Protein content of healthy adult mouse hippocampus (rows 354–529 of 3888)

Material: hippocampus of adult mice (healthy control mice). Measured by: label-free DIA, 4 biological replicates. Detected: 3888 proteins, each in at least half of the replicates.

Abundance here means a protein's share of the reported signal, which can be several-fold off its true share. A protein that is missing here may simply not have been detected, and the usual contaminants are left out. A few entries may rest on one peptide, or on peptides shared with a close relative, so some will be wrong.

{"Gene": "Rhoa", "Accession": "Q9QUI0", "Name": "Transforming protein RhoA", "Amount (ppm)": 480}
{"Gene": "Pfkl", "Accession": "P12382", "Name": "ATP-dependent 6-phosphofructokinase, liver type", "Amount (ppm)": 480}
{"Gene": "Kctd12", "Accession": "Q6WVG3", "Name": "BTB/POZ domain-containing protein KCTD12", "Amount (ppm)": 480}
{"Gene": "Hnrnpd", "Accession": "Q60668", "Name": "Heterogeneous nuclear ribonucleoprotein D0", "Amount (ppm)": 470}
{"Gene": "Cand1", "Accession": "Q6ZQ38", "Name": "Cullin-associated NEDD8-dissociated protein 1", "Amount (ppm)": 470}
{"Gene": "Actr3", "Accession": "Q99JY9", "Name": "Actin-related protein 3", "Amount (ppm)": 470}
{"Gene": "Stip1", "Accession": "Q60864", "Name": "Stress-induced-phosphoprotein 1", "Amount (ppm)": 470}
{"Gene": "Rap1a", "Accession": "P62835", "Name": "Ras-related protein Rap-1A", "Amount (ppm)": 470}
{"Gene": "Ppp1cb", "Accession": "P62141", "Name": "Serine/threonine-protein phosphatase PP1-beta catalytic subunit", "Amount (ppm)": 460}
{"Gene": "Ppp3r1", "Accession": "Q63810", "Name": "Calcineurin subunit B type 1", "Amount (ppm)": 460}
{"Gene": "Cnrip1", "Accession": "Q5M8N0", "Name": "CB1 cannabinoid receptor-interacting protein 1", "Amount (ppm)": 460}
{"Gene": "Map6", "Accession": "Q7TSJ2", "Name": "Microtubule-associated protein 6", "Amount (ppm)": 460}
{"Gene": "Gls", "Accession": "D3Z7P3", "Name": "Glutaminase kidney isoform, mitochondrial", "Amount (ppm)": 460}
{"Gene": "Arpc2", "Accession": "Q9CVB6", "Name": "Actin-related protein 2/3 complex subunit 2", "Amount (ppm)": 460}
{"Gene": "Phgdh", "Accession": "Q61753", "Name": "D-3-phosphoglycerate dehydrogenase", "Amount (ppm)": 450}
{"Gene": "Hint1", "Accession": "P70349", "Name": "Adenosine 5'-monophosphoramidase HINT1", "Amount (ppm)": 450}
{"Gene": "Dbn1", "Accession": "Q9QXS6", "Name": "Drebrin", "Amount (ppm)": 450}
{"Gene": "Eno3", "Accession": "P21550", "Name": "Beta-enolase", "Amount (ppm)": 450}
{"Gene": "Sirt2", "Accession": "Q8VDQ8", "Name": "NAD-dependent protein deacetylase sirtuin-2", "Amount (ppm)": 450}
{"Gene": "Pura", "Accession": "P42669", "Name": "Transcriptional activator protein Pur-alpha", "Amount (ppm)": 450}
{"Gene": "Pdxk", "Accession": "Q8K183", "Name": "Pyridoxal kinase", "Amount (ppm)": 450}
{"Gene": "Fscn1", "Accession": "Q61553", "Name": "Fascin", "Amount (ppm)": 440}
{"Gene": "Txn", "Accession": "P10639", "Name": "Thioredoxin", "Amount (ppm)": 440}
{"Gene": "Add2", "Accession": "Q9QYB8", "Name": "Beta-adducin", "Amount (ppm)": 440}
{"Gene": "Sdhb", "Accession": "Q9CQA3", "Name": "Succinate dehydrogenase [ubiquinone] iron-sulfur subunit, mitochondrial", "Amount (ppm)": 440}
{"Gene": "Mapk3", "Accession": "Q63844", "Name": "Mitogen-activated protein kinase 3", "Amount (ppm)": 440}
{"Gene": "Auh", "Accession": "Q9JLZ3", "Name": "Methylglutaconyl-CoA hydratase, mitochondrial", "Amount (ppm)": 440}
{"Gene": "Fasn", "Accession": "P19096", "Name": "Fatty acid synthase", "Amount (ppm)": 430}
{"Gene": "Map2k1", "Accession": "P31938", "Name": "Dual specificity mitogen-activated protein kinase kinase 1", "Amount (ppm)": 430}
{"Gene": "Grin1", "Accession": "P35438", "Name": "Glutamate receptor ionotropic, NMDA 1", "Amount (ppm)": 430}
{"Gene": "Napg", "Accession": "Q9CWZ7", "Name": "Gamma-soluble NSF attachment protein", "Amount (ppm)": 430}
{"Gene": "Ndufb11", "Accession": "O09111", "Name": "NADH dehydrogenase [ubiquinone] 1 beta subcomplex subunit 11, mitochondrial", "Amount (ppm)": 430}
{"Gene": "Adcy9", "Accession": "P51830", "Name": "Adenylate cyclase type 9", "Amount (ppm)": 420}
{"Gene": "Vps35", "Accession": "Q9EQH3", "Name": "Vacuolar protein sorting-associated protein 35", "Amount (ppm)": 420}
{"Gene": "Pcsk1n", "Accession": "Q9QXV0", "Name": "ProSAAS", "Amount (ppm)": 420}
{"Gene": "Gabra1", "Accession": "P62812", "Name": "Gamma-aminobutyric acid receptor subunit alpha-1", "Amount (ppm)": 420}
{"Gene": "Cox7a2", "Accession": "P48771", "Name": "Cytochrome c oxidase subunit 7A2, mitochondrial", "Amount (ppm)": 410}
{"Gene": "HNRNPA1", "Accession": "P09867", "Name": "Heterogeneous nuclear ribonucleoprotein A1", "Amount (ppm)": 410}
{"Gene": "Etfb", "Accession": "Q9DCW4", "Name": "Electron transfer flavoprotein subunit beta", "Amount (ppm)": 410}
{"Gene": "Mocs3", "Accession": "A2BDX3", "Name": "Adenylyltransferase and sulfurtransferase MOCS3", "Amount (ppm)": 410}
{"Gene": "Sirpa", "Accession": "P97797", "Name": "Tyrosine-protein phosphatase non-receptor type substrate 1", "Amount (ppm)": 410}
{"Gene": "Scamp5", "Accession": "Q9JKD3", "Name": "Secretory carrier-associated membrane protein 5", "Amount (ppm)": 410}
{"Gene": "Itpa", "Accession": "Q9D892", "Name": "Inosine triphosphate pyrophosphatase", "Amount (ppm)": 410}
{"Gene": "Rhob", "Accession": "P62746", "Name": "Rho-related GTP-binding protein RhoB", "Amount (ppm)": 410}
{"Gene": "Hnrnph1", "Accession": "O35737", "Name": "Heterogeneous nuclear ribonucleoprotein H", "Amount (ppm)": 410}
{"Gene": "Ndufs8", "Accession": "Q8K3J1", "Name": "NADH dehydrogenase [ubiquinone] iron-sulfur protein 8, mitochondrial", "Amount (ppm)": 410}
{"Gene": "Stmn1", "Accession": "P54227", "Name": "Stathmin", "Amount (ppm)": 410}
{"Gene": "Cct4", "Accession": "P80315", "Name": "T-complex protein 1 subunit delta", "Amount (ppm)": 410}
{"Gene": "Pfkm", "Accession": "P47857", "Name": "ATP-dependent 6-phosphofructokinase, muscle type", "Amount (ppm)": 410}
{"Gene": "Apoe", "Accession": "P08226", "Name": "Apolipoprotein E", "Amount (ppm)": 410}
{"Gene": "Stx1a", "Accession": "O35526", "Name": "Syntaxin-1A", "Amount (ppm)": 410}
{"Gene": "Lgi1", "Accession": "Q9JIA1", "Name": "Leucine-rich glioma-inactivated protein 1", "Amount (ppm)": 410}
{"Gene": "Actn4", "Accession": "P57780", "Name": "Alpha-actinin-4", "Amount (ppm)": 410}
{"Gene": "Rab7a", "Accession": "P51150", "Name": "Ras-related protein Rab-7a", "Amount (ppm)": 400}
{"Gene": "Fabp3", "Accession": "P11404", "Name": "Fatty acid-binding protein, heart", "Amount (ppm)": 400}
{"Gene": "Ndufa8", "Accession": "Q9DCJ5", "Name": "NADH dehydrogenase [ubiquinone] 1 alpha subcomplex subunit 8", "Amount (ppm)": 400}
{"Gene": "Ndufa10", "Accession": "Q99LC3", "Name": "NADH dehydrogenase [ubiquinone] 1 alpha subcomplex subunit 10, mitochondrial", "Amount (ppm)": 400}
{"Gene": "Aak1", "Accession": "Q3UHJ0", "Name": "AP2-associated protein kinase 1", "Amount (ppm)": 400}
{"Gene": "Gnaq", "Accession": "P21279", "Name": "Guanine nucleotide-binding protein G(q) subunit alpha", "Amount (ppm)": 400}
{"Gene": "Dctn2", "Accession": "Q99KJ8", "Name": "Dynactin subunit 2", "Amount (ppm)": 400}
{"Gene": "Atp5mc2/Atp5mc3/Atp5mc1", "Accession": "P56383", "Name": "ATP synthase F(0) complex subunit C2, mitochondrial", "Amount (ppm)": 400}
{"Gene": "Samm50", "Accession": "Q8BGH2", "Name": "Sorting and assembly machinery component 50 homolog", "Amount (ppm)": 400}
{"Gene": "Apoo", "Accession": "Q9DCZ4", "Name": "MICOS complex subunit Mic26", "Amount (ppm)": 400}
{"Gene": "Phb1", "Accession": "P67778", "Name": "Prohibitin 1", "Amount (ppm)": 400}
{"Gene": "Hspa4l", "Accession": "P48722", "Name": "Heat shock 70 kDa protein 4L", "Amount (ppm)": 400}
{"Gene": "Cadps", "Accession": "Q80TJ1", "Name": "Calcium-dependent secretion activator 1", "Amount (ppm)": 400}
{"Gene": "Ndufs7", "Accession": "Q9DC70", "Name": "NADH dehydrogenase [ubiquinone] iron-sulfur protein 7, mitochondrial", "Amount (ppm)": 400}
{"Gene": "Phb2", "Accession": "O35129", "Name": "Prohibitin-2", "Amount (ppm)": 390}
{"Gene": "Pafah1b2", "Accession": "Q61206", "Name": "Platelet-activating factor acetylhydrolase IB subunit alpha2", "Amount (ppm)": 390}
{"Gene": "Map3k19", "Accession": "E9Q3S4", "Name": "Mitogen-activated protein kinase kinase kinase 19", "Amount (ppm)": 390}
{"Gene": "Pfkp", "Accession": "Q9WUA3", "Name": "ATP-dependent 6-phosphofructokinase, platelet type", "Amount (ppm)": 390}
{"Gene": "Slc6a1", "Accession": "P31648", "Name": "Sodium- and chloride-dependent GABA transporter 1", "Amount (ppm)": 390}
{"Gene": "Eprs1", "Accession": "Q8CGC7", "Name": "Bifunctional glutamate/proline--tRNA ligase", "Amount (ppm)": 390}
{"Gene": "Gatd3", "Accession": "Q9D172", "Name": "Glutamine amidotransferase-like class 1 domain-containing protein 3, mitochondrial", "Amount (ppm)": 390}
{"Gene": "Wasf1", "Accession": "Q8R5H6", "Name": "Actin-binding protein WASF1", "Amount (ppm)": 390}
{"Gene": "Cbr1", "Accession": "P48758", "Name": "Carbonyl reductase [NADPH] 1", "Amount (ppm)": 380}
{"Gene": "Ap2s1", "Accession": "P62743", "Name": "AP-2 complex subunit sigma", "Amount (ppm)": 380}
{"Gene": "Pcbp2", "Accession": "Q61990", "Name": "Poly(rC)-binding protein 2", "Amount (ppm)": 380}
{"Gene": "Coro1a", "Accession": "O89053", "Name": "Coronin-1A", "Amount (ppm)": 380}
{"Gene": "Prrt1", "Accession": "O35449", "Name": "Proline-rich transmembrane protein 1", "Amount (ppm)": 380}
{"Gene": "Tomm70", "Accession": "Q9CZW5", "Name": "Mitochondrial import receptor subunit TOM70", "Amount (ppm)": 380}
{"Gene": "Nipsnap1", "Accession": "O55125", "Name": "Protein NipSnap homolog 1", "Amount (ppm)": 380}
{"Gene": "Bdh1", "Accession": "Q80XN0", "Name": "D-beta-hydroxybutyrate dehydrogenase, mitochondrial", "Amount (ppm)": 380}
{"Gene": "Pgp", "Accession": "Q8CHP8", "Name": "Glycerol-3-phosphate phosphatase", "Amount (ppm)": 380}
{"Gene": "Septin11", "Accession": "Q8C1B7", "Name": "Septin-11", "Amount (ppm)": 370}
{"Gene": "Snrpd3", "Accession": "P62320", "Name": "Small nuclear ribonucleoprotein Sm D3", "Amount (ppm)": 370}
{"Gene": "Pc", "Accession": "Q05920", "Name": "Pyruvate carboxylase, mitochondrial", "Amount (ppm)": 370}
{"Gene": "Arpc5l", "Accession": "Q9D898", "Name": "Actin-related protein 2/3 complex subunit 5-like protein", "Amount (ppm)": 370}
{"Gene": "Napb", "Accession": "P28663", "Name": "Beta-soluble NSF attachment protein", "Amount (ppm)": 370}
{"Gene": "Mtch2", "Accession": "Q791V5", "Name": "Mitochondrial carrier homolog 2", "Amount (ppm)": 370}
{"Gene": "Tomm22", "Accession": "Q9CPQ3", "Name": "Mitochondrial import receptor subunit TOM22 homolog", "Amount (ppm)": 370}
{"Gene": "Dpp6", "Accession": "Q9Z218", "Name": "A-type potassium channel modulatory protein DPP6", "Amount (ppm)": 370}
{"Gene": "Akr1b1", "Accession": "P45376", "Name": "Aldo-keto reductase family 1 member B1", "Amount (ppm)": 370}
{"Gene": "Taldo1", "Accession": "Q93092", "Name": "Transaldolase", "Amount (ppm)": 370}
{"Gene": "Pabpc1", "Accession": "P29341", "Name": "Polyadenylate-binding protein 1", "Amount (ppm)": 360}
{"Gene": "Calb1", "Accession": "P12658", "Name": "Calbindin", "Amount (ppm)": 360}
{"Gene": "Icam5", "Accession": "Q60625", "Name": "Intercellular adhesion molecule 5", "Amount (ppm)": 360}
{"Gene": "Dmtn", "Accession": "Q9WV69", "Name": "Dematin", "Amount (ppm)": 360}
{"Gene": "Hspa5", "Accession": "P20029", "Name": "Endoplasmic reticulum chaperone BiP", "Amount (ppm)": 360}
{"Gene": "Ppm1e", "Accession": "Q80TL0", "Name": "Protein phosphatase 1E", "Amount (ppm)": 360}
{"Gene": "Atp1a4", "Accession": "Q9WV27", "Name": "Sodium/potassium-transporting ATPase subunit alpha-4", "Amount (ppm)": 360}
{"Gene": "Ppp1r7", "Accession": "Q3UM45", "Name": "Protein phosphatase 1 regulatory subunit 7", "Amount (ppm)": 360}
{"Gene": "Pgrmc1", "Accession": "O55022", "Name": "Membrane-associated progesterone receptor component 1", "Amount (ppm)": 360}
{"Gene": "Sv2b", "Accession": "Q8BG39", "Name": "Synaptic vesicle glycoprotein 2B", "Amount (ppm)": 360}
{"Gene": "Plcb1", "Accession": "Q9Z1B3", "Name": "1-phosphatidylinositol 4,5-bisphosphate phosphodiesterase beta-1", "Amount (ppm)": 360}
{"Gene": "Ndufa6", "Accession": "Q9CQZ5", "Name": "NADH dehydrogenase [ubiquinone] 1 alpha subcomplex subunit 6", "Amount (ppm)": 360}
{"Gene": "Rph3a", "Accession": "P47708", "Name": "Rabphilin-3A", "Amount (ppm)": 360}
{"Gene": "Srsf3", "Accession": "P84104", "Name": "Serine/arginine-rich splicing factor 3", "Amount (ppm)": 350}
{"Gene": "Lancl1", "Accession": "O89112", "Name": "Glutathione S-transferase LANCL1", "Amount (ppm)": 350}
{"Gene": "Prkcb", "Accession": "P68404", "Name": "Protein kinase C beta type", "Amount (ppm)": 350}
{"Gene": "Prps1", "Accession": "Q9D7G0", "Name": "Ribose-phosphate pyrophosphokinase 1", "Amount (ppm)": 350}
{"Gene": "Ank3", "Accession": "G5E8K5", "Name": "Ankyrin-3", "Amount (ppm)": 350}
{"Gene": "Srsf1", "Accession": "Q6PDM2", "Name": "Serine/arginine-rich splicing factor 1", "Amount (ppm)": 350}
{"Gene": "Psap", "Accession": "Q61207", "Name": "Prosaposin", "Amount (ppm)": 350}
{"Gene": "Rab6a", "Accession": "P35279", "Name": "Ras-related protein Rab-6A", "Amount (ppm)": 350}
{"Gene": "Ndufc2", "Accession": "Q9CQ54", "Name": "NADH dehydrogenase [ubiquinone] 1 subunit C2", "Amount (ppm)": 350}
{"Gene": "Idh2", "Accession": "P54071", "Name": "Isocitrate dehydrogenase [NADP], mitochondrial", "Amount (ppm)": 340}
{"Gene": "Sh3gl3", "Accession": "Q62421", "Name": "Endophilin-A3", "Amount (ppm)": 340}
{"Gene": "Slc12a5", "Accession": "Q91V14", "Name": "Solute carrier family 12 member 5", "Amount (ppm)": 340}
{"Gene": "Pea15", "Accession": "Q62048", "Name": "Astrocytic phosphoprotein PEA-15", "Amount (ppm)": 340}
{"Gene": "Gria1", "Accession": "P23818", "Name": "Glutamate receptor 1", "Amount (ppm)": 340}
{"Gene": "Nherf1", "Accession": "P70441", "Name": "Na(+)/H(+) exchange regulatory cofactor NHE-RF1", "Amount (ppm)": 340}
{"Gene": "Slc4a4", "Accession": "O88343", "Name": "Electrogenic sodium bicarbonate cotransporter 1", "Amount (ppm)": 340}
{"Gene": "Immt", "Accession": "Q8CAQ8", "Name": "MICOS complex subunit Mic60", "Amount (ppm)": 340}
{"Gene": "Ndufb4", "Accession": "Q9CQC7", "Name": "NADH dehydrogenase [ubiquinone] 1 beta subcomplex subunit 4", "Amount (ppm)": 340}
{"Gene": "Dlg4", "Accession": "Q62108", "Name": "Disks large homolog 4", "Amount (ppm)": 340}
{"Gene": "Rab14", "Accession": "Q91V41", "Name": "Ras-related protein Rab-14", "Amount (ppm)": 340}
{"Gene": "Ndufb10", "Accession": "Q9DCS9", "Name": "NADH dehydrogenase [ubiquinone] 1 beta subcomplex subunit 10", "Amount (ppm)": 340}
{"Gene": "Ptges3", "Accession": "Q9R0Q7", "Name": "Prostaglandin E synthase 3", "Amount (ppm)": 340}
{"Gene": "Cotl1", "Accession": "Q9CQI6", "Name": "Coactosin-like protein", "Amount (ppm)": 340}
{"Gene": "Ezr", "Accession": "P26040", "Name": "Ezrin", "Amount (ppm)": 340}
{"Gene": "Baiap2", "Accession": "Q8BKX1", "Name": "BAR/IMD domain-containing adapter protein 2", "Amount (ppm)": 340}
{"Gene": "Pgm2l1", "Accession": "Q8CAA7", "Name": "Glucose 1,6-bisphosphate synthase", "Amount (ppm)": 340}
{"Gene": "Cox7b", "Accession": "P56393", "Name": "Cytochrome c oxidase subunit 7B, mitochondrial", "Amount (ppm)": 340}
{"Gene": "Vapa", "Accession": "Q9WV55", "Name": "Vesicle-associated membrane protein-associated protein A", "Amount (ppm)": 330}
{"Gene": "Aldh2", "Accession": "P47738", "Name": "Aldehyde dehydrogenase, mitochondrial", "Amount (ppm)": 330}
{"Gene": "Rab5b", "Accession": "P61021", "Name": "Ras-related protein Rab-5B", "Amount (ppm)": 330}
{"Gene": "Ahcyl2", "Accession": "Q68FL4", "Name": "Putative adenosylhomocysteinase 3", "Amount (ppm)": 330}
{"Gene": "Myo5a", "Accession": "Q99104", "Name": "Unconventional myosin-Va", "Amount (ppm)": 330}
{"Gene": "Rps3", "Accession": "P62908", "Name": "Small ribosomal subunit protein uS3", "Amount (ppm)": 330}
{"Gene": "H1-4", "Accession": "P43274", "Name": "Histone H1.4", "Amount (ppm)": 330}
{"Gene": "Ppp2r1a", "Accession": "Q76MZ3", "Name": "Serine/threonine-protein phosphatase 2A 65 kDa regulatory subunit A alpha isoform", "Amount (ppm)": 330}
{"Gene": "Map4", "Accession": "P27546", "Name": "Microtubule-associated protein 4", "Amount (ppm)": 330}
{"Gene": "Myh10", "Accession": "Q61879", "Name": "Myosin-10", "Amount (ppm)": 330}
{"Gene": "Rps18", "Accession": "P62270", "Name": "Small ribosomal subunit protein uS13", "Amount (ppm)": 330}
{"Gene": "Actn1", "Accession": "Q7TPR4", "Name": "Alpha-actinin-1", "Amount (ppm)": 330}
{"Gene": "Aldh6a1", "Accession": "Q9EQ20", "Name": "Methylmalonate-semialdehyde/malonate-semialdehyde dehydrogenase [acylating], mitochondrial", "Amount (ppm)": 330}
{"Gene": "Gmfb", "Accession": "Q9CQI3", "Name": "Glia maturation factor beta", "Amount (ppm)": 330}
{"Gene": "Aco1", "Accession": "P28271", "Name": "Cytoplasmic aconitate hydratase", "Amount (ppm)": 330}
{"Gene": "Npepps", "Accession": "Q11011", "Name": "Puromycin-sensitive aminopeptidase", "Amount (ppm)": 330}
{"Gene": "Phf24", "Accession": "Q80TL4", "Name": "PHD finger protein 24", "Amount (ppm)": 330}
{"Gene": "Map1lc3a", "Accession": "Q91VR7", "Name": "Microtubule-associated protein 1 light chain 3 alpha", "Amount (ppm)": 330}
{"Gene": "Rps14", "Accession": "P62264", "Name": "Small ribosomal subunit protein uS11", "Amount (ppm)": 330}
{"Gene": "Esd", "Accession": "Q9R0P3", "Name": "S-formylglutathione hydrolase", "Amount (ppm)": 330}
{"Gene": "Gpd1", "Accession": "P13707", "Name": "Glycerol-3-phosphate dehydrogenase [NAD(+)], cytoplasmic", "Amount (ppm)": 320}
{"Gene": "Grhpr", "Accession": "Q91Z53", "Name": "Glyoxylate reductase/hydroxypyruvate reductase", "Amount (ppm)": 320}
{"Gene": "Kbtbd11", "Accession": "Q8BNW9", "Name": "Kelch repeat and BTB domain-containing protein 11", "Amount (ppm)": 320}
{"Gene": "Hebp1", "Accession": "Q9R257", "Name": "Heme-binding protein 1", "Amount (ppm)": 320}
{"Gene": "Hsph1", "Accession": "Q61699", "Name": "Heat shock protein 105 kDa", "Amount (ppm)": 320}
{"Gene": "Ddx39b", "Accession": "Q9Z1N5", "Name": "Spliceosome RNA helicase Ddx39b", "Amount (ppm)": 320}
{"Gene": "Atp2b4", "Accession": "Q6Q477", "Name": "Plasma membrane calcium-transporting ATPase 4", "Amount (ppm)": 320}
{"Gene": "Idh1", "Accession": "O88844", "Name": "Isocitrate dehydrogenase [NADP] cytoplasmic", "Amount (ppm)": 320}
{"Gene": "Gsto1", "Accession": "O09131", "Name": "Glutathione S-transferase omega-1", "Amount (ppm)": 320}
{"Gene": "Dclk1", "Accession": "Q9JLM8", "Name": "Serine/threonine-protein kinase DCLK1", "Amount (ppm)": 320}
{"Gene": "Hapln1", "Accession": "Q9QUP5", "Name": "Hyaluronan and proteoglycan link protein 1", "Amount (ppm)": 320}
{"Gene": "Tubal3", "Accession": "Q3UX10", "Name": "Tubulin alpha chain-like 3", "Amount (ppm)": 320}
{"Gene": "Synpr", "Accession": "Q8BGN8", "Name": "Synaptoporin", "Amount (ppm)": 320}
{"Gene": "Rack1", "Accession": "P68040", "Name": "Small ribosomal subunit protein RACK1", "Amount (ppm)": 320}
{"Gene": "Eef1g", "Accession": "Q9D8N0", "Name": "Elongation factor 1-gamma", "Amount (ppm)": 320}
{"Gene": "Cox7c", "Accession": "P17665", "Name": "Cytochrome c oxidase subunit 7C, mitochondrial", "Amount (ppm)": 320}
{"Gene": "Pcbp1", "Accession": "P60335", "Name": "Poly(rC)-binding protein 1", "Amount (ppm)": 320}
{"Gene": "Naxe", "Accession": "Q8K4Z3", "Name": "NAD(P)H-hydrate epimerase", "Amount (ppm)": 320}
{"Gene": "Hdgfl3", "Accession": "Q9JMG7", "Name": "Hepatoma-derived growth factor-related protein 3", "Amount (ppm)": 310}
{"Gene": "Ntm", "Accession": "Q99PJ0", "Name": "Neurotrimin", "Amount (ppm)": 310}
{"Gene": "Ctsb", "Accession": "P10605", "Name": "Cathepsin B", "Amount (ppm)": 310}
{"Gene": "Tceal5", "Accession": "Q8CCT4", "Name": "Transcription elongation factor A protein-like 5", "Amount (ppm)": 310}